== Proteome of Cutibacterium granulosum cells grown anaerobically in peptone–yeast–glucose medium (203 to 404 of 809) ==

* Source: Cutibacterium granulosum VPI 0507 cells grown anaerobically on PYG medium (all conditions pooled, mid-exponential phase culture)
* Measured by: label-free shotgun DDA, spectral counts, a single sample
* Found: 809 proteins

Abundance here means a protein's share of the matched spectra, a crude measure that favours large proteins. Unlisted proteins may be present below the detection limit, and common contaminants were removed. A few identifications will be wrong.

* L860_03690, 1,4-alpha-glucan branching enzyme [A0A9X5R455]	0.13%
* mfd, Transcription-repair-coupling factor [A0A9X5LSN5]	0.13%
* H641_06870, pyridoxal kinase [U1FAH6]	0.13%
* pfkA, ATP-dependent 6-phosphofructokinase [U1FCF5]	0.13%
* H641_06528, UDP-N-acetylmuramoyl-tripeptide--D-alanyl-D-alanine ligase [U1EWT3]	0.13%
* L860_01605, Aminopeptidase [A0A9X5R1N6]	0.12%
* L860_05700, Chain length determinant protein [A0A9X5R0V8]	0.12%
* rplE, Large ribosomal subunit protein uL5 [U1ETN9]	0.12%
* tgt, Queuine tRNA-ribosyltransferase [A0A9X5LTS5]	0.12%
* H641_01653, CoA-substrate-specific enzyme activase [U1GMX3]	0.12%
* nuoD, NADH-quinone oxidoreductase subunit D [U1FBF2]	0.12%
* rplC, Large ribosomal subunit protein uL3 [A0A9X5R3R7]	0.12%
* ppk, Polyphosphate kinase [U1FC90]	0.12%
* nusG, Transcription termination/antitermination protein NusG [U1EU03]	0.12%
* H641_03043, Thioredoxin reductase [U1F0H1]	0.12%
* H641_07752, UDP-glucose 6-dehydrogenase [U1F8A5]	0.12%
* hemC, Porphobilinogen deaminase [U1FB91]	0.12%
* rplT, Large ribosomal subunit protein bL20 [U1F8W7]	0.12%
* H641_07722, Group 1 glycosyl transferase [U1F9J6]	0.12%
* nadE, Glutamine-dependent NAD(+) synthetase [A0A9X5LTA4]	0.12%
* L860_05985, ABC transporter [A0A9X5LUA2]	0.12%
* L860_01795, Peptidyl-prolyl cis-trans isomerase [A0A9X5LV52]	0.12%
* nusA, Transcription termination/antitermination protein NusA [A0A9X5R500]	0.11%
* rpsM, Small ribosomal subunit protein uS13 [U1GDG8]	0.11%
* rplQ, Large ribosomal subunit protein bL17 [A0A9X5LW11]	0.11%
* L860_00625, Adenylosuccinate lyase [A0A9X5LUK2]	0.11%
* gyrB, DNA gyrase subunit B [A0A9X5LTY1]	0.11%
* H641_05385, Glycosyltransferase [U1FCH4]	0.11%
* pfp, Pyrophosphate--fructose 6-phosphate 1-phosphotransferase [U1FG64]	0.11%
* L860_08720, HMA domain-containing protein [A0A9X5R0P8]	0.11%
* groES, Co-chaperonin GroES [U1GDL8]	0.11%
* glmU, Bifunctional protein GlmU [A0A9X5LSL4]	0.11%
* argG, Argininosuccinate synthase [A0A9X5LSI5]	0.11%
* secD, Protein translocase subunit SecD [U1FFS1]	0.11%
* gatB, Aspartyl/glutamyl-tRNA(Asn/Gln) amidotransferase subunit B [A0A9X5LUB6]	0.11%
* H641_01728, Catalase [U1GMU8]	0.11%
* purL, Phosphoribosylformylglycinamidine synthase subunit PurL [A0A9X5R4J5]	0.11%
* L860_06250, fructose-bisphosphate aldolase [A0A9X5LTG0]	0.11%
* H641_04114, Ski2-type helicase [U1FBW7]	0.11%
* H641_02103, D-3-phosphoglycerate dehydrogenase [U1FE84]	0.11%
* L860_12805, Amine oxidase domain-containing protein [A0A9X5LRW5]	0.11%
* L860_01050, 2-oxoacid:ferredoxin oxidoreductase subunit beta [A0A9X5R3Q0]	0.11%
* rpsE, Small ribosomal subunit protein uS5 [U1ETP5]	0.11%
* H641_08797, Tetrapyrrole methylase, putative precorrin-3 methylase, CbiF [U1GEG9]	0.11%
* rho, Transcription termination factor Rho [U1FFI1]	0.1%
* engA, GTPase Der [A0A9X5R4A1]	0.1%
* H641_00552, Trehalose-phosphate synthase [U1GK01]	0.1%
* L860_06590, Phosphatidylethanolamine-binding protein [A0A9X5R3N1]	0.1%
* rplL, Large ribosomal subunit protein bL12 [U1F873]	0.1%
* H641_02588, Dihydrolipoamide acetyltransferase component of pyruvate dehydrogenase complex [U1F171]	0.1%
* H641_01391, UDP-N-acetylglucosamine 1-carboxyvinyltransferase [U1GJC8]	0.1%
* L860_06145, Beta sliding clamp [A0A9X5R0Y5]	0.1%
* H641_05205, Dihydropteroate synthase [U1GF95]	0.1%
* H641_02287, 30S ribosomal protein S30 [U1FF52]	0.097%
* H641_05585, Alkyl hydroperoxide reductase C [U1FC53]	0.097%
* H641_01823, cysteine desulfurase [U1F270]	0.097%
* infC, Translation initiation factor IF-3 [A0A9X5R233]	0.097%
* L860_02945, Riboflavin biosynthesis protein [A0A9X5LVI3]	0.097%
* L860_07425, Sn-glycerol-3-phosphate ABC transporter ATP-binding protein [A0A9X5LT09]	0.097%
* rpsC, Small ribosomal subunit protein uS3 [U1F7X7]	0.097%
* A0A9X5LU82, Dolichol-phosphate mannosyltransferase	0.097%
* L860_07080, Glycerol-3-phosphate dehydrogenase [A0A9X5LT73]	0.097%
* L860_03615, DUF2505 domain-containing protein [A0A9X5LUC2]	0.097%
* folD, Bifunctional protein FolD [A0A9X5LT33]	0.097%
* L860_06800, ParB-like N-terminal domain-containing protein [A0A9X5LTC9]	0.097%
* argH, Argininosuccinate lyase [A0A9X5LU73]	0.097%
* murD, UDP-N-acetylmuramoylalanine--D-glutamate ligase [A0A9X5LUX9]	0.097%
* murC, UDP-N-acetylmuramate--L-alanine ligase [U1GH24]	0.097%
* H641_07572, Succinyl-diaminopimelate desuccinylase [U1GFT1]	0.097%
* H641_05903, NADH-quinone oxidoreductase subunit F [U1FA80]	0.097%
* L860_07965, Universal stress protein UspA [A0A9X5LSZ0]	0.097%
* L860_02020, D-lactate dehydrogenase (cytochrome) [A0A9X5LV01]	0.097%
* L860_03445, Pyrimidine-nucleoside phosphorylase [A0A9X5R3B3]	0.097%
* cobH, Precorrin-8X methylmutase [U1F8L2]	0.097%
* H641_07020, Nicotinate phosphoribosyltransferase [U1F951]	0.097%
* purF, Amidophosphoribosyltransferase [U1GEA0]	0.097%
* H641_05425, Uroporphyrinogen-III synthase [U1GF16]	0.097%
* L860_00780, SH3b domain-containing protein [A0A9X5R1I5]	0.097%
* L860_12635, CoA-disulfide reductase [A0A9X5LRM2]	0.097%
* L860_05230, cysteine desulfurase [A0A9X5LUJ4]	0.091%
* L860_05090, Proline iminopeptidase [A0A9X5R121]	0.091%
* L860_08795, Glycosyltransferase [A0A9X5LSL1]	0.091%
* L860_08465, UTP--glucose-1-phosphate uridylyltransferase [A0A9X5LTP4]	0.091%
* L860_02585, ABC transporter substrate-binding protein [A0A9X5LWF9]	0.091%
* purS, Multifunctional fusion protein [A0A9X5LUQ0]	0.091%
* glgC, Glucose-1-phosphate adenylyltransferase [U1GBX8]	0.091%
* H641_07772, ACT domain-containing protein [U1GBQ5]	0.091%
* L860_05635, CRISPR-associated protein CasA [A0A9X5LVB2]	0.091%
* L860_03625, Tryptophan--tRNA ligase [A0A9X5LTV3]	0.091%
* L860_08660, LUD domain-containing protein [A0A9X5LSF5]	0.091%
* L860_01785, Regulatory protein [A0A9X5LV28]	0.091%
* H641_05635, asparaginase [U1FAM5]	0.091%
* L860_07145, Single-stranded DNA-binding protein [A0A9X5R114]	0.091%
* prfB, Peptide chain release factor 2 [A0A9X5LTY6]	0.084%
* pyrH, Uridylate kinase [U1FFM1]	0.084%
* pyrR, Bifunctional protein PyrR [U1F354]	0.084%
* rplW, Large ribosomal subunit protein uL23 [U1ETM8]	0.084%
* rplU, Large ribosomal subunit protein bL21 [A0A9X5LTM2]	0.084%
* rplX, Large ribosomal subunit protein uL24 [U1F7Y2]	0.084%
* pyrF, Orotidine 5'-phosphate decarboxylase [A0A9X5LTV6]	0.084%
* L860_00535, Phosphate-binding protein [A0A9X5LUE0]	0.084%
* L860_04660, alcohol dehydrogenase (NADP(+)) [A0A9X5LUL4]	0.084%
* L860_01695, ATP-dependent DNA helicase [A0A9X5LUV9]	0.084%
* L860_14220, 2-oxoisovalerate dehydrogenase [A0A9X5R005]	0.084%
* L860_02205, Purine nucleoside phosphorylase [A0A9X5R3X9]	0.084%
* murE, UDP-N-acetylmuramoyl-L-alanyl-D-glutamate--2,6-diaminopimelate ligase [U1EWU2]	0.084%
* H641_06093, tRNA threonylcarbamoyladenosine biosynthesis protein TsaE [U1EX81]	0.084%
* dnaJ, Chaperone protein DnaJ [U1F3L4]	0.084%
* H641_07095, Lysophospholipase [U1F8Y5]	0.084%
* H641_06423, Zn-dependent hydrolase [U1F9P3]	0.084%
* rpsG, Small ribosomal subunit protein uS7 [U1F6Y1]	0.084%
* L860_01365, Peptide ABC transporter substrate-binding protein [A0A9X5LUR1]	0.084%
* arcA, Arginine deiminase [U1EWG7]	0.084%
* L860_00515, Mycothione reductase [A0A9X5LVM2]	0.084%
* H641_01868, Trehalose phosphorylase [U1GMM3]	0.084%
* L860_05250, ABC transporter [A0A9X5LTT7]	0.084%
* L860_05990, Efflux ABC transporter, permease protein [A0A9X5LTI3]	0.084%
* sigA, RNA polymerase sigma factor SigA [A0A9X5LT93]	0.084%
* L860_12780, Alanine racemase [A0A9X5LRT5]	0.084%
* H641_04017, DNA-directed DNA polymerase [U1GJV0]	0.084%
* obgE, GTPase Obg [U1GG56]	0.084%
* H641_02608, Molybdenum cofactor biosynthesis enzyme/coproporphyrinogen III oxidase [U1FEP7]	0.084%
* H641_02252, RNA helicase [U1FE28]	0.084%
* H641_00834, PucR family transcriptional regulator [U1F348]	0.084%
* H641_06925, Peptidase S51 [U1FAE4]	0.084%
* L860_03380, Peptidyl-prolyl cis-trans isomerase [A0A9X5LUM7]	0.084%
* L860_04115, DNA polymerase III subunit alpha [A0A9X5R1G9]	0.084%
* nagB, Glucosamine-6-phosphate deaminase [U1EUA6]	0.078%
* H641_07682, Protein kinase [U1F8D3]	0.078%
* L860_01120, Dehydratase [A0A9X5LUM1]	0.078%
* H641_07727, Glycosyl transferase family 1 [U1EVH4]	0.078%
* L860_08905, Lipoprotein [A0A9X5R2F2]	0.078%
* H641_04089, Polysaccharide deacetylase [U1GJT3]	0.078%
* pntB, NAD(P) transhydrogenase subunit beta [U1EVK0]	0.078%
* uvrB, UvrABC system protein B [U1FAR9]	0.078%
* L860_06880, RNA nucleotidyltransferase [A0A9X5LT39]	0.078%
* L860_07095, Alanine racemase N-terminal domain-containing protein [A0A9X5LU41]	0.078%
* L860_02200, Phosphomannomutase [A0A9X5R1S6]	0.078%
* rpmE, Large ribosomal subunit protein bL31 [U1GIM6]	0.078%
* H641_04971, Penicillin-binding protein (Transglycosylase/transpeptidase) [U1FBF6]	0.078%
* ispG, 4-hydroxy-3-methylbut-2-en-1-yl diphosphate synthase (flavodoxin) [A0A9X5R295]	0.078%
* L860_05535, Aminopeptidase [A0A9X5LV98]	0.078%
* ychF, Ribosome-binding ATPase YchF [A0A9X5LSK3]	0.078%
* H641_03148, mannose-6-phosphate isomerase [U1GKR4]	0.078%
* H641_01463, 20S proteasome beta-type subunit [U1FEU6]	0.078%
* hisA, 1-(5-phosphoribosyl)-5-[(5-phosphoribosylamino)methylideneamino] imidazole-4-carboxamide isomerase [U1FEH9]	0.078%
* tpx, Thiol peroxidase [A0A9X5LTQ6]	0.078%
* nuoC, NADH-quinone oxidoreductase subunit C [U1GDX5]	0.071%
* H641_00664, CRISPR-associated Cse3 family protein [U1FGK8]	0.071%
* L860_04770, Phosphodiesterase [A0A9X5LU51]	0.071%
* L860_00315, Membrane protein [A0A9X5R4F9]	0.071%
* H641_03365, UDP-glucose 4-epimerase [U1F035]	0.071%
* L860_01845, Helicase [A0A9X5R4S8]	0.071%
* H641_03038, Peptidase S1 and S6 chymotrypsin/Hap [U1FE16]	0.071%
* map, Methionine aminopeptidase [U1EVP3]	0.071%
* H641_09305, UPF0336 protein H641_09305 [U1ETZ8]	0.071%
* L860_09585, Phosphocarrier protein HPr [A0A9X5LTP6]	0.071%
* lipB, Octanoyltransferase [A0A9X5LSR0]	0.071%
* H641_06088, DEAD/DEAH box helicase [U1FB76]	0.071%
* L860_15120, Rv2525c-like glycoside hydrolase-like domain-containing protein [A0A9X5LQY2]	0.071%
* H641_02718, AMP-binding enzyme [U1GLG1]	0.071%
* rnc, Ribonuclease 3 [U1GER9]	0.071%
* L860_03990, Thioredoxin [A0A9X5R3D4]	0.071%
* L860_08085, Aminotransferase [A0A9X5R2K0]	0.071%
* L860_00420, Delta-aminolevulinic acid dehydratase [A0A9X5LVK6]	0.071%
* L860_09805, M18 family aminopeptidase [A0A9X5LTC3]	0.071%
* L860_07755, Aldo/keto reductase [A0A9X5R2M4]	0.071%
* H641_07557, Glycosyl transferase [U1F9Q9]	0.065%
* secF, Protein-export membrane protein SecF [U1GIY6]	0.065%
* H641_06618, Competence protein ComA [U1GD43]	0.065%
* H641_02419, 2-hydroxyhepta-2,4-diene-1,7-dioate isomerase [U1GI36]	0.065%
* recB, RecBCD enzyme subunit RecB [U1GID2]	0.065%
* dapA, 4-hydroxy-tetrahydrodipicolinate synthase [U1F8H2]	0.065%
* rplP, Large ribosomal subunit protein uL16 [U1ETN3]	0.065%
* L860_05395, Quinolinate synthase [A0A9X5R1C0]	0.065%
* murT, Lipid II isoglutaminyl synthase (glutamine-hydrolyzing) subunit MurT [A0A9X5LV48]	0.065%
* rpsD, Small ribosomal subunit protein uS4 [A0A9X5R1S2]	0.065%
* era, GTPase Era [A0A9X5R3Y9]	0.065%
* H641_07917, Adhesin domain-containing protein [U1EVD7]	0.065%
* nuoI, NADH-quinone oxidoreductase subunit I [U1EXG8]	0.065%
* dxr, 1-deoxy-D-xylulose 5-phosphate reductoisomerase [U1F937]	0.065%
* hisD, Histidinol dehydrogenase [A0A9X5R477]	0.065%
* L860_08900, Aminopeptidase [A0A9X5R087]	0.065%
* serC, Phosphoserine aminotransferase [A0A9X5LTG5]	0.065%
* H641_03637, Glycosyl transferases group 1-like protein [U1GK84]	0.065%
* H641_05963, Precorrin 6A synthase [U1GDW2]	0.065%
* rimO, Ribosomal protein uS12 methylthiotransferase RimO [U1FGD6]	0.065%
* rlmN, Probable dual-specificity RNA methyltransferase RlmN [U1F7V3]	0.065%
* H641_01483, Putative methyltransferase [U1F2M3]	0.065%
* hisC, Histidinol-phosphate aminotransferase [U1F2A1]	0.065%
* gltA, Citrate synthase [U1EUP5]	0.065%
* L860_06925, Citrate synthase [A0A9X5R0P0]	0.065%
* purD, Phosphoribosylamine--glycine ligase [U1EYA3]	0.065%
* L860_00270, Uncharacterized protein [A0A9X5LUQ1]	0.065%
* L860_01360, Peptide ABC transporter ATP-binding protein [A0A9X5LW88]	0.065%
* L860_01890, ATPase [A0A9X5LW99]	0.065%
* H641_05016, Methyltransferase [U1EYV5]	0.065%
* H641_03220, Putative phenylalanine aminotransferase [U1FDW9]	0.065%
* H641_00774, ATPase family associated with various cellular activities (AAA) [U1GJS7]	0.065%
* pdxT, Pyridoxal 5'-phosphate synthase subunit PdxT [A0A9X5LUX3]	0.065%
* L860_02650, Oxidoreductase [A0A9X5LVD9]	0.065%
* H641_06438, Bifunctional short chain isoprenyl diphosphate synthase [U1FAX8]	0.058%